UDP-glucuronosyltransferase (Ugt49C1), Drosophila melanogaster [Q9W2J3]

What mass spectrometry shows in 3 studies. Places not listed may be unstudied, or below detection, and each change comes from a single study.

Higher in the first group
• fat body of third instar Drosophila melanogaster larvae; POLγ exonuclease-deficient mtDNA mutator vs tamas wild-type control: 13× (n=4)
• whole third instar Drosophila melanogaster larvae; POLγ exonuclease-deficient mtDNA mutator vs tamas wild-type control: 3.2× (n=4)
• Drosophila melanogaster prepupae; Lsp2 knockdown vs control: 1.9× (n=6)

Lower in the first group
• indirect flight muscles of adult Drosophila melanogaster; salm knockdown vs wild type: 2.7× (n=2)